Title: ADK Adenosine kinase in Chlorocebus sabaeus

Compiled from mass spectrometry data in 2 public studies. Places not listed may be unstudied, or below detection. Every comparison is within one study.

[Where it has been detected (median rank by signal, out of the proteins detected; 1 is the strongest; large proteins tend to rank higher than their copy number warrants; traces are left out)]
- COS-7 cells | no. 1300 of 7900 (1 study)
- Vero E6 cells (Chlorocebus sabaeus with Severe acute respiratory syndrome coronavirus 2) | no. 2200 of 6100 (1 study)
- Vero E6 cells | no. 2500 of 6100 (1 study)